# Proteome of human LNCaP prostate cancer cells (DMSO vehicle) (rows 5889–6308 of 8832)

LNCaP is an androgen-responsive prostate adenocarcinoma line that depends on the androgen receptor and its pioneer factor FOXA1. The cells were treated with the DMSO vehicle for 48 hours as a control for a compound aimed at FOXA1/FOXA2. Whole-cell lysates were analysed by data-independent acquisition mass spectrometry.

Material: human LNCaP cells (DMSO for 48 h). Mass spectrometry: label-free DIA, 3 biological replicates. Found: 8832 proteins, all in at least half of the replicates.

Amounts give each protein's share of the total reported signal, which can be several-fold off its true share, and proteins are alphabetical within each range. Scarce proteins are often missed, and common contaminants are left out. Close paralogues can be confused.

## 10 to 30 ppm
Gene name	Protein id	Name
AMMECR1L	Q6DCA0	AMMECR1-like protein
AURKA	O14965	Aurora kinase A
BANP	Q8N9N5	Protein BANP
BCR	P11274	Breakpoint cluster region protein
BLTP3A	Q6BDS2	Bridge-like lipid transfer protein family member 3A
C1orf21	Q9H246	Uncharacterized protein C1orf21
CBX6	O95503	Chromobox protein homolog 6
CCDC138	Q96M89	Coiled-coil domain-containing protein 138
CCNE1	P24864	G1/S-specific cyclin-E1
CENPU	Q71F23	Centromere protein U
CHSY1	Q86X52	Chondroitin sulfate synthase 1
CLDND1	Q9NY35	Claudin domain-containing protein 1
CMTR2	Q8IYT2	Cap-specific mRNA (nucleoside-2'-O-)-methyltransferase 2
COLEC12	Q5KU26	Collectin-12
CREBBP	Q92793	CREB-binding protein
CWC25	Q9NXE8	Pre-mRNA-splicing factor CWC25 homolog
DMTN	Q08495	Dematin
DSTYK	Q6XUX3	Dual serine/threonine and tyrosine protein kinase
ELF2	Q15723	ETS-related transcription factor Elf-2
EPHA2	P29317	Ephrin type-A receptor 2
EPHB3	P54753	Ephrin type-B receptor 3
ESS2	Q96DF8	Splicing factor ESS-2 homolog
F8A1	P23610	40-kDa huntingtin-associated protein
FAM234A	Q9H0X4	Protein FAM234A
FBXW5	Q969U6	F-box/WD repeat-containing protein 5
FERRY3	Q9NQ89	Ferry endosomal RAB5 effector complex subunit 3
FLVCR1	Q9Y5Y0	Choline/ethanolamine transporter FLVCR1
FUT11	Q495W5	GDP-fucose protein O-fucosyltransferase 4
GALNT11	Q8NCW6	Polypeptide N-acetylgalactosaminyltransferase 11
GEMIN7	Q9H840	Gem-associated protein 7
GGPS1	O95749	Geranylgeranyl pyrophosphate synthase
GLIPR2	Q9H4G4	Golgi-associated plant pathogenesis-related protein 1
H1-0	P07305	Histone H1.0
HIGD1A	Q9Y241	HIG1 domain family member 1A, mitochondrial
HOMER3	Q9NSC5	Homer protein homolog 3
IFT122	Q9HBG6	Intraflagellar transport protein 122 homolog
ILRUN	Q9H6K1	Protein ILRUN
INPP4B	O15327	Inositol polyphosphate 4-phosphatase type II
INTS15	Q96N11	Integrator complex subunit 15
IP6K2	Q9UHH9	Inositol hexakisphosphate kinase 2
ITGB4	P16144	Integrin beta-4
JUN	P05412	Transcription factor Jun
KANSL2	Q9H9L4	KAT8 regulatory NSL complex subunit 2
KCMF1	Q9P0J7	E3 ubiquitin-protein ligase KCMF1
KHNYN	O15037	Protein KHNYN
L3MBTL2	Q969R5	Lethal(3)malignant brain tumor-like protein 2
LAGE3	Q14657	EKC/KEOPS complex subunit LAGE3
LRIF1	Q5T3J3	Ligand-dependent nuclear receptor-interacting factor 1
LRR1	Q96L50	Leucine-rich repeat protein 1
MCUR1	Q96AQ8	Mitochondrial calcium uniporter regulator 1
METTL2B	Q6P1Q9	tRNA N(3)-cytidine methyltransferase METTL2B
NCAPH2	Q6IBW4	Condensin-2 complex subunit H2
NCOA3	Q9Y6Q9	Nuclear receptor coactivator 3
NECAP2	Q9NVZ3	Adaptin ear-binding coat-associated protein 2
NECTIN4	Q96NY8	Nectin-4
NPDC1	Q9NQX5	Neural proliferation differentiation and control protein 1
P4HA2	O15460	Prolyl 4-hydroxylase subunit alpha-2
PAN3	Q58A45	PAN2-PAN3 deadenylation complex subunit PAN3
PDE6D	O43924	Retinal rod rhodopsin-sensitive cGMP 3',5'-cyclic phosphodiesterase subunit delta
PLP2	Q04941	Proteolipid protein 2
POLR2D	O15514	DNA-directed RNA polymerase II subunit RPB4
POLR3C	Q9BUI4	DNA-directed RNA polymerase III subunit RPC3
RAB39B	Q96DA2	Ras-related protein Rab-39B
RALBP1	Q15311	RalA-binding protein 1
RBMX2	Q9Y388	RNA-binding motif protein, X-linked 2
RCE1	Q9Y256	CAAX prenyl protease 2
RFX5	P48382	DNA-binding protein RFX5
RIPK2	O43353	Receptor-interacting serine/threonine-protein kinase 2
RWDD2B	P57060	RWD domain-containing protein 2B
SAC3D1	A6NKF1	SAC3 domain-containing protein 1
SBF2	Q86WG5	Myotubularin-related protein 13
SCAP	Q12770	Sterol regulatory element-binding protein cleavage-activating protein
SEC22A	Q96IW7	Vesicle-trafficking protein SEC22a
SERPINI1	Q99574	Neuroserpin
SGO1	Q5FBB7	Shugoshin 1
SLC19A1	P41440	Reduced folate transporter
SLC22A3	O75751	Solute carrier family 22 member 3
SMC1B	Q8NDV3	Structural maintenance of chromosomes protein 1B
SNX15	Q9NRS6	Sorting nexin-15
SORT1	Q99523	Sortilin
SOX9	P48436	Transcription factor SOX-9
SPG7	Q9UQ90	Mitochondrial inner membrane m-AAA protease component paraplegin
STK32C	Q86UX6	Serine/threonine-protein kinase 32C
STK38L	Q9Y2H1	Serine/threonine-protein kinase 38-like
STX10	O60499	Syntaxin-10
SUV39H1	O43463	Histone-lysine N-methyltransferase SUV39H1
SYTL1	Q8IYJ3	Synaptotagmin-like protein 1
TADA3	O75528	Transcriptional adapter 3
TFE3	P19532	Transcription factor E3
TFPT	P0C1Z6	TCF3 fusion partner
TM7SF3	Q9NS93	Transmembrane 7 superfamily member 3
TMPPE	Q6ZT21	Transmembrane protein with metallophosphoesterase domain
TRIM14	Q14142	Tripartite motif-containing protein 14
TTC17	Q96AE7	Tetratricopeptide repeat protein 17
TWNK	Q96RR1	Twinkle mtDNA helicase
TXNL4B	Q9NX01	Thioredoxin-like protein 4B
UXS1	Q8NBZ7	UDP-glucuronic acid decarboxylase 1
ZFAND1	Q8TCF1	AN1-type zinc finger protein 1
ZFP91	Q96JP5	E3 ubiquitin-protein ligase ZFP91
ZNF451	Q9Y4E5	E3 SUMO-protein ligase ZNF451
ZNF574	Q6ZN55	Zinc finger protein 574

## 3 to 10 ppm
Gene	Accession	Protein name
AAMP	Q13685	Angio-associated migratory cell protein
ABCA2	Q9BZC7	ATP-binding cassette sub-family A member 2
ABCA7	Q8IZY2	Phospholipid-transporting ATPase ABCA7
ACBD7	Q8N6N7	Acyl-CoA-binding domain-containing protein 7
ACTR5	Q9H9F9	Actin-related protein 5
ACTR8	Q9H981	Actin-related protein 8
ADARB1	P78563	Double-stranded RNA-specific editase 1
AIRIM	Q9NX04	AFG2-interacting ribosome maturation factor
ALDH5A1	P51649	Succinate-semialdehyde dehydrogenase, mitochondrial
ALG11	Q2TAA5	GDP-Man:Man(3)GlcNAc(2)-PP-Dol alpha-1,2-mannosyltransferase
ANAPC2	Q9UJX6	Anaphase-promoting complex subunit 2
ANGEL1	Q9UNK9	Protein angel homolog 1
ANKRD54	Q6NXT1	Ankyrin repeat domain-containing protein 54
ANO9	A1A5B4	Anoctamin-9
AP4S1	Q9Y587	AP-4 complex subunit sigma-1
AP5M1	Q9H0R1	AP-5 complex subunit mu-1
AP5Z1	O43299	AP-5 complex subunit zeta-1
APAF1	O14727	Apoptotic protease-activating factor 1
ARHGEF18	Q6ZSZ5	Rho guanine nucleotide exchange factor 18
ASB13	Q8WXK3	Ankyrin repeat and SOCS box protein 13
ASB3	Q9Y575	Ankyrin repeat and SOCS box protein 3
ATP13A2	Q9NQ11	Polyamine-transporting ATPase 13A2
ATP5MJ	P56378	ATP synthase F(0) complex subunit j, mitochondrial
AURKAIP1	Q9NWT8	Small ribosomal subunit protein mS38
B4GALT7	Q9UBV7	Beta-1,4-galactosyltransferase 7
BAG4	O95429	BAG family molecular chaperone regulator 4
BLOC1S5	Q8TDH9	Biogenesis of lysosome-related organelles complex 1 subunit 5
BLTP1	Q2LD37	Bridge-like lipid transfer protein family member 1
BRMS1L	Q5PSV4	Breast cancer metastasis-suppressor 1-like protein
BRPF1	P55201	Peregrin
C1orf174	Q8IYL3	UPF0688 protein C1orf174
C6orf132	Q5T0Z8	Uncharacterized protein C6orf132
C6orf47	O95873	Uncharacterized protein C6orf47
CALCOCO2	Q13137	Calcium-binding and coiled-coil domain-containing protein 2
CASP2	P42575	Caspase-2
CASP9	P55211	Caspase-9
CCDC12	Q8WUD4	Coiled-coil domain-containing protein 12
CCDC88C	Q9P219	Protein Daple
CCDC90B	Q9GZT6	Coiled-coil domain-containing protein 90B, mitochondrial
CCNC	P24863	Cyclin-C
CCND3	P30281	G1/S-specific cyclin-D3
CDC45	O75419	Cell division control protein 45 homolog
CDCA5	Q96FF9	Sororin
CDK2AP1	O14519	Cyclin-dependent kinase 2-associated protein 1
CENPE	Q02224	Centromere-associated protein E
CENPH	Q9H3R5	Centromere protein H
CES2	O00748	Cocaine esterase
CHML	P26374	Rab proteins geranylgeranyltransferase component A 2
CHRAC1	Q9NRG0	Chromatin accessibility complex protein 1
CIZ1	Q9ULV3	Cip1-interacting zinc finger protein
CLCN2	P51788	Chloride channel protein 2
CLCN7	P51798	H(+)/Cl(-) exchange transporter 7
CLEC16A	Q2KHT3	Protein CLEC16A
CMC1	Q7Z7K0	COX assembly mitochondrial protein homolog
CNOT8	Q9UFF9	CCR4-NOT transcription complex subunit 8
COL4A5	P29400	Collagen alpha-5(IV) chain
CRCP	O75575	DNA-directed RNA polymerase III subunit RPC9
CRTC2	Q53ET0	CREB-regulated transcription coactivator 2
CSAD	Q9Y600	Cysteine sulfinic acid decarboxylase
CTC1	Q2NKJ3	CST complex subunit CTC1
CXXC1	Q9P0U4	CXXC-type zinc finger protein 1
DAAM1	Q9Y4D1	Disheveled-associated activator of morphogenesis 1
DAGLB	Q8NCG7	Diacylglycerol lipase-beta
DCAF15	Q66K64	DDB1- and CUL4-associated factor 15
DCAF16	Q9NXF7	DDB1- and CUL4-associated factor 16
DDA1	Q9BW61	DET1- and DDB1-associated protein 1
DDC	P20711	Aromatic-L-amino-acid decarboxylase
DDX60L	Q5H9U9	Probable ATP-dependent RNA helicase DDX60-like
DIPK2A	Q8NDZ4	Divergent protein kinase domain 2A
DIS3L2	Q8IYB7	DIS3-like exonuclease 2
DOCK5	Q9H7D0	Dedicator of cytokinesis protein 5
DSEL	Q8IZU8	Dermatan-sulfate epimerase-like protein
DSN1	Q9H410	Kinetochore-associated protein DSN1 homolog
DVL3	Q92997	Segment polarity protein dishevelled homolog DVL-3
DYNC2I2	Q96EX3	Cytoplasmic dynein 2 intermediate chain 2
ECE1	P42892	Endothelin-converting enzyme 1
EEF2K	O00418	Eukaryotic elongation factor 2 kinase
ELAVL2	Q12926	ELAV-like protein 2
EMB	Q6PCB8	Embigin
EMC10	Q5UCC4	ER membrane protein complex subunit 10
ENGASE	Q8NFI3	Cytosolic endo-beta-N-acetylglucosaminidase
ERCC1	P07992	DNA excision repair protein ERCC-1
ERGIC2	Q96RQ1	Endoplasmic reticulum-Golgi intermediate compartment protein 2
FADD	Q13158	FAS-associated death domain protein
FAM117A	Q9C073	Protein FAM117A
FAM184A	Q8NB25	Protein FAM184A
FAM199X	Q6PEV8	Protein FAM199X
FAM32A	Q9Y421	Protein FAM32A
FBXL20	Q96IG2	F-box/LRR-repeat protein 20
FBXO33	Q7Z6M2	F-box only protein 33
FEM1B	Q9UK73	Protein fem-1 homolog B
FHIP2B	Q86V87	FHF complex subunit HOOK-interacting protein 2B
FLYWCH1	Q4VC44	FLYWCH-type zinc finger-containing protein 1
FMC1	Q96HJ9	Protein FMC1 homolog
FOXP4	Q8IVH2	Forkhead box protein P4
FRA10AC1	Q70Z53	Protein FRA10AC1
FUCA2	Q9BTY2	Plasma alpha-L-fucosidase
FUOM	A2VDF0	Fucose mutarotase
FZR1	Q9UM11	Fizzy-related protein homolog
GBA2	Q9HCG7	Non-lysosomal glucosylceramidase
GFER	P55789	FAD-linked sulfhydryl oxidase ALR
GLCE	O94923	D-glucuronyl C5-epimerase
GLT8D1	Q68CQ7	Glycosyltransferase 8 domain-containing protein 1
GMEB1	Q9Y692	Glucocorticoid modulatory element-binding protein 1
GNPTAB	Q3T906	N-acetylglucosamine-1-phosphotransferase subunits alpha/beta
GORASP1	Q9BQQ3	Golgi reassembly-stacking protein 1
GPATCH2	Q9NW75	G patch domain-containing protein 2
GPR108	Q9NPR9	Protein GPR108
GPS2	Q13227	G protein pathway suppressor 2
GRAMD2B	Q96HH9	GRAM domain-containing protein 2B
GRK6	P43250	G protein-coupled receptor kinase 6
GSTA4	O15217	Glutathione S-transferase A4
GTF2H3	Q13889	General transcription factor IIH subunit 3
GTF2H5	Q6ZYL4	General transcription factor IIH subunit 5
HASPIN	Q8TF76	Serine/threonine-protein kinase haspin
HAUS3	Q68CZ6	HAUS augmin-like complex subunit 3
HERC3	Q15034	Probable E3 ubiquitin-protein ligase HERC3
HMGXB4	Q9UGU5	HMG domain-containing protein 4
HOMEZ	Q8IX15	Homeobox and leucine zipper protein Homez
IDUA	P35475	Alpha-L-iduronidase
IKBKG	Q9Y6K9	NF-kappa-B essential modulator
INO80E	Q8NBZ0	INO80 complex subunit E
INPP5B	P32019	Type II inositol 1,4,5-trisphosphate 5-phosphatase
ITPKB	P27987	Inositol-trisphosphate 3-kinase B
KAT14	Q9H8E8	Cysteine-rich protein 2-binding protein
KAT2A	Q92830	Histone acetyltransferase KAT2A
KAT6A	Q92794	Histone acetyltransferase KAT6A
KCTD18	Q6PI47	BTB/POZ domain-containing protein KCTD18
KHDC4	Q7Z7F0	KH homology domain-containing protein 4
KIAA1191	Q96A73	Putative monooxygenase p33MONOX
KIF23	Q02241	Kinesin-like protein KIF23
KIFC1	Q9BW19	Kinesin-like protein KIFC1
KLHDC2	Q9Y2U9	Kelch domain-containing protein 2
KMT2D	O14686	Histone-lysine N-methyltransferase 2D
KNL1	Q8NG31	Outer kinetochore KNL1 complex subunit KNL1
KXD1	Q9BQD3	KxDL motif-containing protein 1
LIMK1	P53667	LIM domain kinase 1
LNX2	Q8N448	Ligand of Numb protein X 2
LRRC28	Q86X40	Leucine-rich repeat-containing protein 28
LYNX1	P0DP58	Ly-6/neurotoxin-like protein 1
LYRM1	O43325	LYR motif-containing protein 1
LZTS2	Q9BRK4	Leucine zipper putative tumor suppressor 2
MACIR	Q96GV9	Macrophage immunometabolism regulator
MADD	Q8WXG6	MAP kinase-activating death domain protein
MAN2A1	Q16706	Alpha-mannosidase 2
MAP3K2	Q9Y2U5	Mitogen-activated protein kinase kinase kinase 2
MAP3K6	O95382	Mitogen-activated protein kinase kinase kinase 6
MAPK12	P53778	Mitogen-activated protein kinase 12
MAPK13	O15264	Mitogen-activated protein kinase 13
MAPKAPK5	Q8IW41	MAP kinase-activated protein kinase 5
MARVELD2	Q8N4S9	MARVEL domain-containing protein 2
MAST4	O15021	Microtubule-associated serine/threonine-protein kinase 4
MAZ	P56270	Myc-associated zinc finger protein
MBD4	O95243	Methyl-CpG-binding domain protein 4
MBIP	Q9NS73	MAP3K12-binding inhibitory protein 1
MCF2L	O15068	Guanine nucleotide exchange factor DBS
MCM9	Q9NXL9	DNA helicase MCM9
MED26	O95402	Mediator of RNA polymerase II transcription subunit 26
METTL17	Q9H7H0	Ribosome assembly protein METTL17, mitochondrial
METTL9	Q9H1A3	Protein-L-histidine N-pros-methyltransferase
MIER1	Q8N108	Mesoderm induction early response protein 1
MORF4L2	Q15014	Mortality factor 4-like protein 2
MRTFA	Q969V6	Myocardin-related transcription factor A
MTMR3	Q13615	Phosphatidylinositol-3,5-bisphosphate 3-phosphatase MTMR3
MTMR4	Q9NYA4	Phosphatidylinositol-3,5-bisphosphate 3-phosphatase MTMR4
MYBL2	P10244	Myb-related protein B
NAV1	Q8NEY1	Neuron navigator 1
NCOA1	Q15788	Nuclear receptor coactivator 1
NETO1	Q8TDF5	Neuropilin and tolloid-like protein 1
NOTCH3	Q9UM47	Neurogenic locus notch homolog protein 3
NPEPL1	Q8NDH3	Probable aminopeptidase NPEPL1
NR2C2	P49116	Nuclear receptor subfamily 2 group C member 2
NR2F2	P24468	COUP transcription factor 2
NTAN1	Q96AB6	Protein N-terminal asparagine amidohydrolase
ORC6	Q9Y5N6	Origin recognition complex subunit 6
OSBPL3	Q9H4L5	Oxysterol-binding protein-related protein 3
OSTM1	Q86WC4	Osteopetrosis-associated transmembrane protein 1
OXNAD1	Q96HP4	Oxidoreductase NAD-binding domain-containing protein 1
PACSIN1	Q9BY11	Protein kinase C and casein kinase substrate in neurons protein 1
PARL	Q9H300	Presenilin-associated rhomboid-like protein, mitochondrial
PASK	Q96RG2	PAS domain-containing serine/threonine-protein kinase
PBX2	P40425	Pre-B-cell leukemia transcription factor 2
PDE4DIP	Q5VU43	Myomegalin
PDK2	Q15119	[Pyruvate dehydrogenase (acetyl-transferring)] kinase isozyme 2, mitochondrial
PDSS1	Q5T2R2	All trans-polyprenyl-diphosphate synthase PDSS1
PGGHG	Q32M88	Protein-glucosylgalactosylhydroxylysine glucosidase
PGPEP1	Q9NXJ5	Pyroglutamyl-peptidase 1
PGS1	Q32NB8	CDP-diacylglycerol--glycerol-3-phosphate 3-phosphatidyltransferase, mitochondrial
PHLDB3	Q6NSJ2	Pleckstrin homology-like domain family B member 3
PIGM	Q9H3S5	GPI alpha-1,4-mannosyltransferase I, catalytic subunit
PIGW	Q7Z7B1	Glucosaminyl-phosphatidylinositol-acyltransferase PIGW
PIGX	Q8TBF5	GPI alpha-1,4-mannosyltransferase I, stabilizing subunit
PIK3R3	Q92569	Phosphatidylinositol 3-kinase regulatory subunit gamma
PIKFYVE	Q9Y2I7	1-phosphatidylinositol 3-phosphate 5-kinase
PLPP5	Q8NEB5	Phospholipid phosphatase 5
PMM1	Q92871	Phosphomannomutase 1
POGLUT2	Q6UW63	Protein O-glucosyltransferase 2
PPP1R16A	Q96I34	Protein phosphatase 1 regulatory subunit 16A
PPP2R5B	Q15173	Serine/threonine-protein phosphatase 2A 56 kDa regulatory subunit beta isoform
PRKCA	P17252	Protein kinase C alpha type
PRKCZ	Q05513	Protein kinase C zeta type
PRKD2	Q9BZL6	Serine/threonine-protein kinase D2
PRNP	P04156	Major prion protein
PROSER1	Q86XN7	Proline and serine-rich protein 1
PSEN2	P49810	Presenilin-2
PSRC1	Q6PGN9	Proline/serine-rich coiled-coil protein 1
PTMA	P06454	Prothymosin alpha
PTPN18	Q99952	Tyrosine-protein phosphatase non-receptor type 18
PTPRE	P23469	Receptor-type tyrosine-protein phosphatase epsilon
PTPRG	P23470	Receptor-type tyrosine-protein phosphatase gamma
PYROXD2	Q8N2H3	Pyridine nucleotide-disulfide oxidoreductase domain-containing protein 2
RAB19	A4D1S5	Ras-related protein Rab-19
RAB28	P51157	Ras-related protein Rab-28
RAB4B	P61018	Ras-related protein Rab-4B
RABEP2	Q9H5N1	Rab GTPase-binding effector protein 2
RAP1GAP2	Q684P5	Rap1 GTPase-activating protein 2
RAPGEF1	Q13905	Rap guanine nucleotide exchange factor 1
RBKS	Q9H477	Ribokinase
RBM4B	Q9BQ04	RNA-binding protein 4B
RBP5	P82980	Retinol-binding protein 5
RBPMS	Q93062	RNA-binding protein with multiple splicing
RCAN1	P53805	Calcipressin-1
RCCD1	A6NED2	RCC1 domain-containing protein 1
RCHY1	Q96PM5	RING finger and CHY zinc finger domain-containing protein 1
RECQL4	O94761	ATP-dependent DNA helicase Q4
RGP1	Q92546	RAB6A-GEF complex partner protein 2
RICTOR	Q6R327	Rapamycin-insensitive companion of mTOR
RMDN2	Q96LZ7	Regulator of microtubule dynamics protein 2
RNF10	Q8N5U6	E3 ubiquitin-protein ligase RNF10
RNF167	Q9H6Y7	E3 ubiquitin-protein ligase RNF167
RNF187	Q5TA31	E3 ubiquitin-protein ligase RNF187
RNF34	Q969K3	E3 ubiquitin-protein ligase RNF34
RNGTT	O60942	mRNA-capping enzyme
RPP21	Q9H633	Ribonuclease P protein subunit p21
RPS6KA4	O75676	Ribosomal protein S6 kinase alpha-4
RSAD1	Q9HA92	Radical S-adenosyl methionine domain-containing protein 1, mitochondrial
RXYLT1	Q9Y2B1	Ribitol-5-phosphate xylosyltransferase 1
SACS	Q9NZJ4	Sacsin
SAMD1	Q6SPF0	Sterile alpha motif domain-containing protein 1
SCAF1	Q9H7N4	Splicing factor, arginine/serine-rich 19
SEL1L3	Q68CR1	Protein sel-1 homolog 3
SESN3	P58005	Sestrin-3
SGMS1	Q86VZ5	Phosphatidylcholine:ceramide cholinephosphotransferase 1
SH3TC1	Q8TE82	SH3 domain and tetratricopeptide repeat-containing protein 1
SHROOM3	Q8TF72	Protein Shroom3
SI	P14410	Sucrase-isomaltase, intestinal
SLC12A4	Q9UP95	Solute carrier family 12 member 4
SLC25A14	O95258	Brain mitochondrial carrier protein 1
SLC25A29	Q8N8R3	Mitochondrial basic amino acids transporter
SLC25A32	Q9H2D1	Solute carrier family 25 member 32
SLC25A35	Q3KQZ1	Solute carrier family 25 member 35
SLC26A2	P50443	Sulfate transporter
SLC30A5	Q8TAD4	Proton-coupled zinc antiporter SLC30A5
SLC6A9	P48067	Sodium- and chloride-dependent glycine transporter 1
SMTN	P53814	Smoothelin
SMUG1	Q53HV7	Single-strand selective monofunctional uracil DNA glycosylase
SNX19	Q92543	Sorting nexin-19
SNX30	Q5VWJ9	Sorting nexin-30
SORL1	Q92673	Sortilin-related receptor
SP1	P08047	Transcription factor Sp1
SP110	Q9HB58	Sp110 nuclear body protein
SPEN	Q96T58	Msx2-interacting protein
SPRYD3	Q8NCJ5	SPRY domain-containing protein 3
SPTLC3	Q9NUV7	Serine palmitoyltransferase 3
STIM2	Q9P246	Stromal interaction molecule 2
STK10	O94804	Serine/threonine-protein kinase 10
STON1	Q9Y6Q2	Stonin-1
SYNJ1	O43426	Synaptojanin-1
TAF1	P21675	Transcription initiation factor TFIID subunit 1
TBC1D16	Q8TBP0	TBC1 domain family member 16
TBC1D31	Q96DN5	TBC1 domain family member 31
TCEAL1	Q15170	Transcription elongation factor A protein-like 1
TEAD3	Q99594	Transcriptional enhancer factor TEF-5
TERF2	Q15554	Telomeric repeat-binding factor 2
TIGD1	Q96MW7	Tigger transposable element-derived protein 1
TJP3	O95049	Tight junction protein ZO-3
TMEM62	Q0P6H9	Transmembrane protein 62
TMEM63B	Q5T3F8	Mechanosensitive cation channel TMEM63B
TMOD1	P28289	Tropomodulin-1
TNRC18	O15417	Trinucleotide repeat-containing gene 18 protein
TP53I3	Q53FA7	Quinone oxidoreductase PIG3
TRMT13	Q9NUP7	tRNA:m(4)X modification enzyme TRM13 homolog
TSPAN15	O95858	Tetraspanin-15
TSPY2	A6NKD2	Testis-specific Y-encoded protein 2
TUBAL3	A6NHL2	Tubulin alpha chain-like 3
TUBB2B	Q9BVA1	Tubulin beta-2B chain
TXNDC16	Q9P2K2	Thioredoxin domain-containing protein 16
TXNRD3	Q86VQ6	Thioredoxin reductase 3
UBXN8	O00124	UBX domain-containing protein 8
UQCC2	Q9BRT2	Ubiquinol-cytochrome c reductase complex assembly factor 2
USP11	P51784	Ubiquitin carboxyl-terminal hydrolase 11
USP33	Q8TEY7	Ubiquitin carboxyl-terminal hydrolase 33
UXT	Q9UBK9	Protein UXT
VTI1A	Q96AJ9	Vesicle transport through interaction with t-SNAREs homolog 1A
WDR45	Q9Y484	WD repeat domain phosphoinositide-interacting protein 4
WEE1	P30291	Wee1-like protein kinase
YPEL5	P62699	Protein yippee-like 5
ZCCHC2	Q9C0B9	Zinc finger CCHC domain-containing protein 2
ZCCHC9	Q8N567	Zinc finger CCHC domain-containing protein 9
ZDHHC17	Q8IUH5	Palmitoyltransferase ZDHHC17
ZDHHC20	Q5W0Z9	Palmitoyltransferase ZDHHC20
ZER1	Q7Z7L7	Protein zer-1 homolog
ZFC3H1	O60293	Zinc finger C3H1 domain-containing protein
ZFP36L1	Q07352	mRNA decay activator protein ZFP36L1
ZFP36L2	P47974	mRNA decay activator protein ZFP36L2
ZGPAT	Q8N5A5	Zinc finger CCCH-type with G patch domain-containing protein
ZNF217	O75362	Zinc finger protein 217
ZNF273	Q14593	Zinc finger protein 273
ZNF414	Q96IQ9	Zinc finger protein 414
ZNF44	P15621	Zinc finger protein 44
ZNF511	Q8NB15	Zinc finger protein 511
ZNF609	O15014	Zinc finger protein 609
ZNF625	Q96I27	Zinc finger protein 625
ZNF627	Q7L945	Zinc finger protein 627
ZNF646	O15015	Zinc finger protein 646
ZNF687	Q8N1G0	Zinc finger protein 687
ZNF768	Q9H5H4	Zinc finger protein 768
ZNRF1	Q8ND25	E3 ubiquitin-protein ligase ZNRF1
ZSWIM1	Q9BR11	Zinc finger SWIM domain-containing protein 1